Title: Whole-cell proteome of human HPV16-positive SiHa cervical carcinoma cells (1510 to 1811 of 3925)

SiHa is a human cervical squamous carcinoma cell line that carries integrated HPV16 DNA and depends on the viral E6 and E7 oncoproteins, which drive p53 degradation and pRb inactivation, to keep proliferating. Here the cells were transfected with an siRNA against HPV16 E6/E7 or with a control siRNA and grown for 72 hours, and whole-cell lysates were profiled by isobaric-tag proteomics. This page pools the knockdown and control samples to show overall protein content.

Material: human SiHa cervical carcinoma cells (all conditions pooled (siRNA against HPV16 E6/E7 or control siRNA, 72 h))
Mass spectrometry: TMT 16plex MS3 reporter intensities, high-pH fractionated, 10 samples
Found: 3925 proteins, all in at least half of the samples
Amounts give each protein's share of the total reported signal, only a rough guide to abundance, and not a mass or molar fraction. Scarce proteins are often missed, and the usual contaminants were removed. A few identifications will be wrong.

1510. POLR2E – DNA-directed RNA polymerases I, II, and III subunit RPABC1 [P19388] | 72 ppm
1511. RBM28 – RNA-binding protein 28 [Q9NW13] | 72 ppm
1512. PCYT1A – Choline-phosphate cytidylyltransferase A [P49585] | 72 ppm
1513. CDC73 – Parafibromin [Q6P1J9] | 72 ppm
1514. UTP20 – Small subunit processome component 20 homolog [O75691] | 72 ppm
1515. MTCH2 – Mitochondrial carrier homolog 2 [Q9Y6C9] | 72 ppm
1516. TIMM13 – Mitochondrial import inner membrane translocase subunit Tim13 [Q9Y5L4] | 72 ppm
1517. ATP6V1H – V-type proton ATPase subunit H [Q9UI12] | 72 ppm
1518. SLIRP – SRA stem-loop-interacting RNA-binding protein, mitochondrial [Q9GZT3] | 72 ppm
1519. MRPS2 – Small ribosomal subunit protein uS2m [Q9Y399] | 72 ppm
1520. LYPLA1 – Acyl-protein thioesterase 1 [O75608] | 72 ppm
1521. SEC22B – Vesicle-trafficking protein SEC22b [O75396] | 71 ppm
1522. PSMD7 – 26S proteasome non-ATPase regulatory subunit 7 [P51665] | 71 ppm
1523. PLCG1 – 1-phosphatidylinositol 4,5-bisphosphate phosphodiesterase gamma-1 [P19174] | 71 ppm
1524. SPCS2 – Signal peptidase complex subunit 2 [Q15005] | 71 ppm
1525. ATP6V0D1 – V-type proton ATPase subunit d 1 [P61421] | 71 ppm
1526. ENG – Endoglin [P17813] | 71 ppm
1527. CDH13 – Cadherin-13 [P55290] | 71 ppm
1528. PPM1F – Protein phosphatase 1F [P49593] | 71 ppm
1529. ACSL3 – Fatty acid CoA ligase Acsl3 [O95573] | 71 ppm
1530. KPNA6 – Importin subunit alpha-7 [O60684] | 71 ppm
1531. HEBP1 – Heme-binding protein 1 [Q9NRV9] | 71 ppm
1532. COPG2 – Coatomer subunit gamma-2 [Q9UBF2] | 70 ppm
1533. NAXE – NAD(P)H-hydrate epimerase [Q8NCW5] | 70 ppm
1534. ALPP/ALPG – Alkaline phosphatase, placental type [P05187] | 70 ppm
1535. DLG1 – Disks large homolog 1 [Q12959] | 70 ppm
1536. FABP5 – Fatty acid-binding protein 5 [Q01469] | 70 ppm
1537. INF2 – Inverted formin-2 [Q27J81] | 70 ppm
1538. SORD – Sorbitol dehydrogenase [Q00796] | 70 ppm
1539. MSH2 – DNA mismatch repair protein Msh2 [P43246] | 70 ppm
1540. IMPDH1 – Inosine-5'-monophosphate dehydrogenase 1 [P20839] | 70 ppm
1541. TTC1 – Tetratricopeptide repeat protein 1 [Q99614] | 70 ppm
1542. BRD3 – Bromodomain-containing protein 3 [Q15059] | 70 ppm
1543. RPL38 – Large ribosomal subunit protein eL38 [P63173] | 70 ppm
1544. SERF2 – Small EDRK-rich factor 2 [P84101] | 70 ppm
1545. PLPBP – Pyridoxal phosphate homeostasis protein [O94903] | 69 ppm
1546. IWS1 – Protein IWS1 homolog [Q96ST2] | 69 ppm
1547. BRK1 – Protein BRICK1 [Q8WUW1] | 69 ppm
1548. NOSIP – Nitric oxide synthase-interacting protein [Q9Y314] | 69 ppm
1549. MOV10 – Helicase MOV-10 [Q9HCE1] | 69 ppm
1550. TSFM – Elongation factor Ts, mitochondrial [P43897] | 69 ppm
1551. TAGLN – Transgelin [Q01995] | 69 ppm
1552. SNX9 – Sorting nexin-9 [Q9Y5X1] | 69 ppm
1553. NDUFS3 – NADH dehydrogenase [ubiquinone] iron-sulfur protein 3, mitochondrial [O75489] | 69 ppm
1554. MOCOS – Molybdenum cofactor sulfurase [Q96EN8] | 69 ppm
1555. PDIA5 – Protein disulfide-isomerase A5 [Q14554] | 69 ppm
1556. UTP4 – U3 small nucleolar RNA-associated protein 4 homolog [Q969X6] | 69 ppm
1557. OGT – UDP-N-acetylglucosamine--peptide N-acetylglucosaminyltransferase 110 kDa subunit [O15294] | 69 ppm
1558. AIP – AH receptor-interacting protein [O00170] | 68 ppm
1559. LMAN1 – Protein ERGIC-53 [P49257] | 68 ppm
1560. HELLS – Lymphoid-specific helicase [Q9NRZ9] | 68 ppm
1561. MAP1S – Microtubule-associated protein 1S [Q66K74] | 68 ppm
1562. RER1 – Protein RER1 [O15258] | 68 ppm
1563. RBM10 – RNA-binding protein 10 [P98175] | 68 ppm
1564. CDV3 – Protein CDV3 homolog [Q9UKY7] | 68 ppm
1565. RBM26 – RNA-binding protein 26 [Q5T8P6] | 68 ppm
1566. ABHD10 – Palmitoyl-protein thioesterase ABHD10, mitochondrial [Q9NUJ1] | 68 ppm
1567. RABGAP1 – Rab GTPase-activating protein 1 [Q9Y3P9] | 68 ppm
1568. THOC1 – THO complex subunit 1 [Q96FV9] | 68 ppm
1569. EXOSC6 – Exosome complex component MTR3 [Q5RKV6] | 68 ppm
1570. AHNAK2 – Protein AHNAK2 [Q8IVF2] | 68 ppm
1571. BROX – BRO1 domain-containing protein BROX [Q5VW32] | 68 ppm
1572. CUL2 – Cullin-2 [Q13617] | 68 ppm
1573. ZPR1 – Zinc finger protein ZPR1 [O75312] | 67 ppm
1574. NOL11 – Nucleolar protein 11 [Q9H8H0] | 67 ppm
1575. ROCK1 – Rho-associated protein kinase 1 [Q13464] | 67 ppm
1576. SGTA – Small glutamine-rich tetratricopeptide repeat-containing protein alpha [O43765] | 67 ppm
1577. FAHD1 – Oxaloacetate tautomerase FAHD1, mitochondrial [Q6P587] | 67 ppm
1578. PHPT1 – 14 kDa phosphohistidine phosphatase [Q9NRX4] | 67 ppm
1579. ITPR3 – Inositol 1,4,5-trisphosphate-gated calcium channel ITPR3 [Q14573] | 67 ppm
1580. C9orf78 – Splicing factor C9orf78 [Q9NZ63] | 67 ppm
1581. HCFC1 – Host cell factor 1 [P51610] | 67 ppm
1582. BCCIP – BRCA2 and CDKN1A-interacting protein [Q9P287] | 67 ppm
1583. EIF3K – Eukaryotic translation initiation factor 3 subunit K [Q9UBQ5] | 67 ppm
1584. CHERP – Calcium homeostasis endoplasmic reticulum protein [Q8IWX8] | 67 ppm
1585. FAF1 – FAS-associated factor 1 [Q9UNN5] | 67 ppm
1586. RPL36 – Large ribosomal subunit protein eL36 [Q9Y3U8] | 67 ppm
1587. AKT1S1 – Proline-rich AKT1 substrate 1 [Q96B36] | 67 ppm
1588. ALDH1A3 – Retinaldehyde dehydrogenase 3 [P47895] | 66 ppm
1589. ATP5ME – ATP synthase F(0) complex subunit e, mitochondrial [P56385] | 66 ppm
1590. ELP1 – Elongator complex protein 1 [O95163] | 66 ppm
1591. MCCC1 – Methylcrotonoyl-CoA carboxylase subunit alpha, mitochondrial [Q96RQ3] | 66 ppm
1592. DHX16 – Pre-mRNA-splicing factor ATP-dependent RNA helicase DHX16 [O60231] | 66 ppm
1593. EPB41L2 – Band 4.1-like protein 2 [O43491] | 66 ppm
1594. SURF4 – Surfeit locus protein 4 [O15260] | 66 ppm
1595. DECR1 – 2,4-dienoyl-CoA reductase [(3E)-enoyl-CoA-producing], mitochondrial [Q16698] | 66 ppm
1596. MRPL40 – Large ribosomal subunit protein mL40 [Q9NQ50] | 66 ppm
1597. LSM7 – U6 snRNA-associated Sm-like protein LSm7 [Q9UK45] | 66 ppm
1598. RAB8A – Ras-related protein Rab-8A [P61006] | 66 ppm
1599. GORASP2 – Golgi reassembly-stacking protein 2 [Q9H8Y8] | 66 ppm
1600. XPO7 – Exportin-7 [Q9UIA9] | 66 ppm
1601. DPP9 – Dipeptidyl peptidase 9 [Q86TI2] | 66 ppm
1602. SPINT2 – Kunitz-type protease inhibitor 2 [O43291] | 65 ppm
1603. BPNT2 – Golgi-resident adenosine 3',5'-bisphosphate 3'-phosphatase [Q9NX62] | 65 ppm
1604. PAIP1 – Polyadenylate-binding protein-interacting protein 1 [Q9H074] | 65 ppm
1605. UBR5 – E3 ubiquitin-protein ligase UBR5 [O95071] | 65 ppm
1606. TMCO1 – Calcium load-activated calcium channel [Q9UM00] | 65 ppm
1607. TIMM9 – Mitochondrial import inner membrane translocase subunit Tim9 [Q9Y5J7] | 65 ppm
1608. ESRP2 – Epithelial splicing regulatory protein 2 [Q9H6T0] | 65 ppm
1609. CUL3 – Cullin-3 [Q13618] | 64 ppm
1610. XAB2 – Pre-mRNA-splicing factor SYF1 [Q9HCS7] | 64 ppm
1611. TIGAR – Fructose-2,6-bisphosphatase TIGAR [Q9NQ88] | 64 ppm
1612. ARGLU1 – Arginine and glutamate-rich protein 1 [Q9NWB6] | 64 ppm
1613. CFL2 – Cofilin-2 [Q9Y281] | 64 ppm
1614. CDK11B/CDK11A – Cyclin-dependent kinase 11B [P21127] | 64 ppm
1615. VAT1 – Synaptic vesicle membrane protein VAT-1 homolog [Q99536] | 63 ppm
1616. SDF2L1 – Stromal cell-derived factor 2-like protein 1 [Q9HCN8] | 63 ppm
1617. DDB2 – DNA damage-binding protein 2 [Q92466] | 63 ppm
1618. RBBP4 – Histone-binding protein RBBP4 [Q09028] | 63 ppm
1619. SLK – STE20-like serine/threonine-protein kinase [Q9H2G2] | 63 ppm
1620. SNRPG/SNRPGP15 – Small nuclear ribonucleoprotein G [P62308] | 63 ppm
1621. ABHD14B – Putative protein-lysine deacylase ABHD14B [Q96IU4] | 63 ppm
1622. NPLOC4 – Nuclear protein localization protein 4 homolog [Q8TAT6] | 63 ppm
1623. NDUFS1 – NADH-ubiquinone oxidoreductase 75 kDa subunit, mitochondrial [P28331] | 62 ppm
1624. NDUFB11 – NADH dehydrogenase [ubiquinone] 1 beta subcomplex subunit 11, mitochondrial [Q9NX14] | 62 ppm
1625. DAP3 – Small ribosomal subunit protein mS29 [P51398] | 62 ppm
1626. DDAH1 – N(G),N(G)-dimethylarginine dimethylaminohydrolase 1 [O94760] | 62 ppm
1627. CRNKL1 – Crooked neck-like protein 1 [Q9BZJ0] | 62 ppm
1628. RRAS2 – Ras-related protein R-Ras2 [P62070] | 62 ppm
1629. AUP1 – Lipid droplet-regulating VLDL assembly factor AUP1 [Q9Y679] | 62 ppm
1630. AP3S1 – AP-3 complex subunit sigma-1 [Q92572] | 62 ppm
1631. DNAJC21 – DnaJ homolog subfamily C member 21 [Q5F1R6] | 62 ppm
1632. ZC3HC1 – Zinc finger C3HC-type protein 1 [Q86WB0] | 61 ppm
1633. VAMP8 – Vesicle-associated membrane protein 8 [Q9BV40] | 61 ppm
1634. ACTL6A – Actin-like protein 6A [O96019] | 61 ppm
1635. ESYT2 – Extended synaptotagmin-2 [A0FGR8] | 61 ppm
1636. NIFK – MKI67 FHA domain-interacting nucleolar phosphoprotein [Q9BYG3] | 61 ppm
1637. TRADD – Tumor necrosis factor receptor type 1-associated DEATH domain protein [Q15628] | 61 ppm
1638. PPME1 – Protein phosphatase methylesterase 1 [Q9Y570] | 61 ppm
1639. TRIP6 – Thyroid receptor-interacting protein 6 [Q15654] | 61 ppm
1640. MAP2K1 – Dual specificity mitogen-activated protein kinase kinase 1 [Q02750] | 61 ppm
1641. WDR36 – WD repeat-containing protein 36 [Q8NI36] | 61 ppm
1642. WNK1 – Serine/threonine-protein kinase WNK1 [Q9H4A3] | 61 ppm
1643. SHC1 – SHC-transforming protein 1 [P29353] | 61 ppm
1644. TXNL1 – Thioredoxin-like protein 1 [O43396] | 61 ppm
1645. NUDT5 – ADP-sugar pyrophosphatase [Q9UKK9] | 61 ppm
1646. SEC63 – Translocation protein SEC63 homolog [Q9UGP8] | 61 ppm
1647. TWF2 – Twinfilin-2 [Q6IBS0] | 60 ppm
1648. SPR – Sepiapterin reductase [P35270] | 60 ppm
1649. HADH – Hydroxyacyl-coenzyme A dehydrogenase, mitochondrial [Q16836] | 60 ppm
1650. LUZP1 – Leucine zipper protein 1 [Q86V48] | 60 ppm
1651. RRP1B – Ribosomal RNA processing protein 1 homolog B [Q14684] | 60 ppm
1652. PPP3CA – Protein phosphatase 3 catalytic subunit alpha [Q08209] | 60 ppm
1653. GPS1 – COP9 signalosome complex subunit 1 [Q13098] | 60 ppm
1654. LUC7L3 – Luc7-like protein 3 [O95232] | 60 ppm
1655. PPP1R10 – Serine/threonine-protein phosphatase 1 regulatory subunit 10 [Q96QC0] | 60 ppm
1656. STK39 – STE20/SPS1-related proline-alanine-rich protein kinase [Q9UEW8] | 60 ppm
1657. HERC4 – Probable E3 ubiquitin-protein ligase HERC4 [Q5GLZ8] | 60 ppm
1658. CTCF – Transcriptional repressor CTCF [P49711] | 60 ppm
1659. PCBD1 – Pterin-4-alpha-carbinolamine dehydratase [P61457] | 60 ppm
1660. PPWD1 – Peptidylprolyl isomerase domain and WD repeat-containing protein 1 [Q96BP3] | 60 ppm
1661. CFDP1 – Craniofacial development protein 1 [Q9UEE9] | 60 ppm
1662. HMBS – Porphobilinogen deaminase [P08397] | 59 ppm
1663. DDX47 – Probable ATP-dependent RNA helicase DDX47 [Q9H0S4] | 59 ppm
1664. EXOC3 – Exocyst complex component 3 [O60645] | 59 ppm
1665. YARS2 – Tyrosine--tRNA ligase, mitochondrial [Q9Y2Z4] | 59 ppm
1666. CEP170 – Centrosomal protein of 170 kDa [Q5SW79] | 59 ppm
1667. ATAD3B – ATPase family AAA domain-containing protein 3B [Q5T9A4] | 59 ppm
1668. RRM2 – Ribonucleoside-diphosphate reductase subunit M2 [P31350] | 59 ppm
1669. GTF2A2 – Transcription initiation factor IIA subunit 2 [P52657] | 59 ppm
1670. MAT2B – Methionine adenosyltransferase 2 subunit beta [Q9NZL9] | 59 ppm
1671. LMAN2 – Vesicular integral-membrane protein VIP36 [Q12907] | 59 ppm
1672. PLRG1 – Pleiotropic regulator 1 [O43660] | 59 ppm
1673. RAE1 – mRNA export factor RAE1 [P78406] | 59 ppm
1674. AP2B1 – AP-2 complex subunit beta [P63010] | 59 ppm
1675. PDCD6 – Programmed cell death protein 6 [O75340] | 59 ppm
1676. TOR1AIP2 – Torsin-1A-interacting protein 2 [Q8NFQ8] | 59 ppm
1677. PWP1 – Periodic tryptophan protein 1 homolog [Q13610] | 59 ppm
1678. PPP6R3 – Serine/threonine-protein phosphatase 6 regulatory subunit 3 [Q5H9R7] | 59 ppm
1679. DHFR – Dihydrofolate reductase [P00374] | 59 ppm
1680. NAA25 – N-alpha-acetyltransferase 25, NatB auxiliary subunit [Q14CX7] | 59 ppm
1681. UROD – Uroporphyrinogen decarboxylase [P06132] | 58 ppm
1682. NKRF – NF-kappa-B-repressing factor [O15226] | 58 ppm
1683. SERPINB8 – Serpin B8 [P50452] | 58 ppm
1684. VAMP3 – Vesicle-associated membrane protein 3 [Q15836] | 58 ppm
1685. NDUFA2 – NADH dehydrogenase [ubiquinone] 1 alpha subcomplex subunit 2 [O43678] | 58 ppm
1686. CLPTM1 – Putative lipid scramblase CLPTM1 [O96005] | 58 ppm
1687. ILK – Scaffold protein ILK [Q13418] | 58 ppm
1688. LSM12 – Protein LSM12 [Q3MHD2] | 58 ppm
1689. ACADSB – Short/branched chain specific acyl-CoA dehydrogenase, mitochondrial [P45954] | 58 ppm
1690. RSU1 – Ras suppressor protein 1 [Q15404] | 58 ppm
1691. PDLIM4 – PDZ and LIM domain protein 4 [P50479] | 58 ppm
1692. LMF2 – Lipase maturation factor 2 [Q9BU23] | 58 ppm
1693. RIC8A – Chaperone Ric-8A [Q9NPQ8] | 58 ppm
1694. GNE – Bifunctional UDP-N-acetylglucosamine 2-epimerase/N-acetylmannosamine kinase [Q9Y223] | 58 ppm
1695. U2SURP – U2 snRNP-associated SURP motif-containing protein [O15042] | 58 ppm
1696. RBM34 – RNA-binding protein 34 [P42696] | 58 ppm
1697. ADNP – Activity-dependent neuroprotector homeobox protein [Q9H2P0] | 58 ppm
1698. FAU – Ubiquitin-like FUBI-ribosomal protein eS30 fusion protein [P62861] | 58 ppm
1699. TAX1BP3 – Tax1-binding protein 3 [O14907] | 58 ppm
1700. SLC25A11 – Mitochondrial 2-oxoglutarate/malate carrier protein [Q02978] | 58 ppm
1701. CD109 – CD109 antigen [Q6YHK3] | 58 ppm
1702. SIN3A – Paired amphipathic helix protein Sin3a [Q96ST3] | 58 ppm
1703. PWP2 – Periodic tryptophan protein 2 homolog [Q15269] | 58 ppm
1704. ARHGEF2 – Rho guanine nucleotide exchange factor 2 [Q92974] | 58 ppm
1705. BCAR1 – Breast cancer anti-estrogen resistance protein 1 [P56945] | 58 ppm
1706. PGRMC2 – Membrane-associated progesterone receptor component 2 [O15173] | 57 ppm
1707. TRMT112 – Multifunctional methyltransferase subunit TRM112-like protein [Q9UI30] | 57 ppm
1708. PRPF3 – U4/U6 small nuclear ribonucleoprotein Prp3 [O43395] | 57 ppm
1709. SEC16A – Protein transport protein Sec16A [O15027] | 57 ppm
1710. SLC39A14 – Metal cation symporter ZIP14 [Q15043] | 57 ppm
1711. XPOT – Exportin-T [O43592] | 57 ppm
1712. CD46 – Membrane cofactor protein [P15529] | 57 ppm
1713. ANKHD1 – Ankyrin repeat and KH domain-containing protein 1 [Q8IWZ3] | 57 ppm
1714. MRPS15 – Small ribosomal subunit protein uS15m [P82914] | 57 ppm
1715. SUPV3L1 – ATP-dependent RNA helicase SUPV3L1, mitochondrial [Q8IYB8] | 56 ppm
1716. ADPGK – ADP-dependent glucokinase [Q9BRR6] | 56 ppm
1717. DGKA – Diacylglycerol kinase alpha [P23743] | 56 ppm
1718. MOGS – Mannosyl-oligosaccharide glucosidase [Q13724] | 56 ppm
1719. RBM15 – RNA-binding protein 15 [Q96T37] | 56 ppm
1720. SF3A2 – Splicing factor 3A subunit 2 [Q15428] | 56 ppm
1721. H1-10 – Histone H1.10 [Q92522] | 56 ppm
1722. GOLPH3 – Golgi phosphoprotein 3 [Q9H4A6] | 56 ppm
1723. UBQLN2 – Ubiquilin-2 [Q9UHD9] | 56 ppm
1724. NUTF2 – Nuclear transport factor 2 [P61970] | 56 ppm
1725. RIGI – Antiviral innate immune response receptor RIG-I [O95786] | 56 ppm
1726. MLKL – Mixed lineage kinase domain-like protein [Q8NB16] | 56 ppm
1727. PALS2 – Protein PALS2 [Q9NZW5] | 56 ppm
1728. PEX3 – Peroxisomal biogenesis factor 3 [P56589] | 56 ppm
1729. MRPL38 – Large ribosomal subunit protein mL38 [Q96DV4] | 56 ppm
1730. SHPK – Sedoheptulokinase [Q9UHJ6] | 55 ppm
1731. GRB2 – Growth factor receptor-bound protein 2 [P62993] | 55 ppm
1732. FAH – Fumarylacetoacetase [P16930] | 55 ppm
1733. CYP51A1 – Lanosterol 14-alpha demethylase [Q16850] | 55 ppm
1734. G3BP2 – Ras GTPase-activating protein-binding protein 2 [Q9UN86] | 55 ppm
1735. TIPRL – TIP41-like protein [O75663] | 55 ppm
1736. HDAC2 – Histone deacetylase 2 [Q92769] | 55 ppm
1737. AKT1 – RAC-alpha serine/threonine-protein kinase [P31749] | 55 ppm
1738. NEFL – Neurofilament light polypeptide [P07196] | 55 ppm
1739. BLVRB – Flavin reductase (NADPH) [P30043] | 55 ppm
1740. PSMG1 – Proteasome assembly chaperone 1 [O95456] | 55 ppm
1741. SRPK1 – SRSF protein kinase 1 [Q96SB4] | 55 ppm
1742. RBM17 – Splicing factor 45 [Q96I25] | 55 ppm
1743. APOL2 – Apolipoprotein L2 [Q9BQE5] | 55 ppm
1744. POLDIP2 – Polymerase delta-interacting protein 2 [Q9Y2S7] | 55 ppm
1745. FKBP8 – Peptidyl-prolyl cis-trans isomerase FKBP8 [Q14318] | 55 ppm
1746. PAPSS1 – Bifunctional 3'-phosphoadenosine 5'-phosphosulfate synthase 1 [O43252] | 55 ppm
1747. MRPL43 – Large ribosomal subunit protein mL43 [Q8N983] | 55 ppm
1748. PPP5C – Serine/threonine-protein phosphatase 5 [P53041] | 55 ppm
1749. ERLIN1 – Erlin-1 [O75477] | 54 ppm
1750. FANCI – Fanconi anemia group I protein [Q9NVI1] | 54 ppm
1751. GNL2 – Nucleolar GTP-binding protein 2 [Q13823] | 54 ppm
1752. NDUFS2 – NADH dehydrogenase [ubiquinone] iron-sulfur protein 2, mitochondrial [O75306] | 54 ppm
1753. MAP2K3 – Dual specificity mitogen-activated protein kinase kinase 3 [P46734] | 54 ppm
1754. DUS3L – tRNA-dihydrouridine(47) synthase [NAD(P)(+)]-like [Q96G46] | 54 ppm
1755. NPM3 – Nucleoplasmin-3 [O75607] | 54 ppm
1756. PYCR3 – Pyrroline-5-carboxylate reductase 3 [Q53H96] | 54 ppm
1757. RPS15 – Small ribosomal subunit protein uS19 [P62841] | 54 ppm
1758. NADK2 – NAD kinase 2, mitochondrial [Q4G0N4] | 54 ppm
1759. CLCC1 – Chloride channel CLIC-like protein 1 [Q96S66] | 54 ppm
1760. NAPG – Gamma-soluble NSF attachment protein [Q99747] | 54 ppm
1761. SNTB2 – Beta-2-syntrophin [Q13425] | 54 ppm
1762. KIF23 – Kinesin-like protein KIF23 [Q02241] | 54 ppm
1763. TXNDC17 – Thioredoxin domain-containing protein 17 [Q9BRA2] | 54 ppm
1764. NUBP1 – Cytosolic Fe-S cluster assembly factor NUBP1 [P53384] | 54 ppm
1765. TOMM40 – Mitochondrial import receptor subunit TOM40 homolog [O96008] | 54 ppm
1766. OCIAD1 – OCIA domain-containing protein 1 [Q9NX40] | 54 ppm
1767. ADPRS – ADP-ribosylhydrolase ARH3 [Q9NX46] | 54 ppm
1768. PDXDC1 – Pyridoxal-dependent decarboxylase domain-containing protein 1 [Q6P996] | 54 ppm
1769. CCDC22 – Coiled-coil domain-containing protein 22 [O60826] | 54 ppm
1770. GBP1 – Guanylate-binding protein 1 [P32455] | 54 ppm
1771. GSR – Glutathione reductase, mitochondrial [P00390] | 54 ppm
1772. SUPT6H – Transcription elongation factor SPT6 [Q7KZ85] | 54 ppm
1773. PKN2 – Serine/threonine-protein kinase N2 [Q16513] | 53 ppm
1774. HLA-A/HLA-H – HLA class I histocompatibility antigen, A alpha chain [P04439] | 53 ppm
1775. ZC3H14 – Zinc finger CCCH domain-containing protein 14 [Q6PJT7] | 53 ppm
1776. DHODH – Dihydroorotate dehydrogenase (quinone), mitochondrial [Q02127] | 53 ppm
1777. WBP11 – WW domain-binding protein 11 [Q9Y2W2] | 53 ppm
1778. OXA1L – Mitochondrial inner membrane protein OXA1L [Q15070] | 53 ppm
1779. GBF1 – Golgi-specific brefeldin A-resistance guanine nucleotide exchange factor 1 [Q92538] | 53 ppm
1780. UBFD1 – Ubiquitin domain-containing protein UBFD1 [O14562] | 53 ppm
1781. UBXN7 – UBX domain-containing protein 7 [O94888] | 53 ppm
1782. TSPYL1 – Testis-specific Y-encoded-like protein 1 [Q9H0U9] | 53 ppm
1783. SDSL – Serine dehydratase-like [Q96GA7] | 53 ppm
1784. DYNC1LI2 – Cytoplasmic dynein 1 light intermediate chain 2 [O43237] | 53 ppm
1785. POLR1A – DNA-directed RNA polymerase I subunit RPA1 [O95602] | 53 ppm
1786. CCDC86 – Coiled-coil domain-containing protein 86 [Q9H6F5] | 53 ppm
1787. OGA – Protein O-GlcNAcase [O60502] | 53 ppm
1788. SRRM1 – Serine/arginine repetitive matrix protein 1 [Q8IYB3] | 53 ppm
1789. RAB3GAP1 – Rab3 GTPase-activating protein catalytic subunit [Q15042] | 53 ppm
1790. LPCAT3 – Lysophospholipid acyltransferase 5 [Q6P1A2] | 53 ppm
1791. SHTN1 – Shootin-1 [A0MZ66] | 53 ppm
1792. GTF2B – Transcription initiation factor IIB [Q00403] | 53 ppm
1793. DNAJC11 – DnaJ homolog subfamily C member 11 [Q9NVH1] | 53 ppm
1794. MRPS22 – Small ribosomal subunit protein mS22 [P82650] | 53 ppm
1795. PDE12 – 2',5'-phosphodiesterase 12 [Q6L8Q7] | 52 ppm
1796. PCM1 – Pericentriolar material 1 protein [Q15154] | 52 ppm
1797. PPP2R5D – Serine/threonine-protein phosphatase 2A 56 kDa regulatory subunit delta isoform [Q14738] | 52 ppm
1798. SLC2A1 – Solute carrier family 2, facilitated glucose transporter member 1 [P11166] | 52 ppm
1799. MRPL20 – Large ribosomal subunit protein bL20m [Q9BYC9] | 52 ppm
1800. NFKB1 – Nuclear factor NF-kappa-B p105 subunit [P19838] | 52 ppm
1801. PTGES2 – Prostaglandin E synthase 2 [Q9H7Z7] | 52 ppm
1802. SEPTIN10 – Septin-10 [Q9P0V9] | 52 ppm
1803. CDC123 – Translation initiation factor eIF2 assembly protein [O75794] | 52 ppm
1804. THUMPD1 – THUMP domain-containing protein 1 [Q9NXG2] | 52 ppm
1805. REXO2 – Oligoribonuclease, mitochondrial [Q9Y3B8] | 52 ppm
1806. TBL1XR1/TBL1X – F-box-like/WD repeat-containing protein TBL1XR1 [Q9BZK7] | 52 ppm
1807. NAPRT – Nicotinate phosphoribosyltransferase [Q6XQN6] | 52 ppm
1808. GNA11 – Guanine nucleotide-binding protein subunit alpha-11 [P29992] | 52 ppm
1809. GEMIN4 – Gem-associated protein 4 [P57678] | 52 ppm
1810. COQ9 – Ubiquinone biosynthesis protein COQ9, mitochondrial [O75208] | 52 ppm
1811. UBAP2 – Ubiquitin-associated protein 2 [Q5T6F2] | 52 ppm